**PA4966 (Phytase-like domain-containing protein) in Pseudomonas aeruginosa [Q9HUJ9]**

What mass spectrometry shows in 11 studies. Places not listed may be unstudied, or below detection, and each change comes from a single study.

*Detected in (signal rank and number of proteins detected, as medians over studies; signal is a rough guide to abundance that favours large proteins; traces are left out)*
- cultured cells (Pseudomonas aeruginosa with Pseudomonas phage WCHPA-P1): no. 1200 of 3400 (1 study)
- cultured cells: no. 1300 of 3100 (8 studies, middle half 1100 to 1400)
- cultured cells (Pseudomonas aeruginosa with Pseudomonas phage phiKZ): no. 1300 of 3000 (2 studies)

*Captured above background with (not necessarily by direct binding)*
- DXPS-ABP 1 adduct pull-down vs biotin control [pull-downs from Pseudomonas aeruginosa PAO1 lysate with immobilized DXPS-ABP 1 adducts]: 2x (n=3, technical repeats)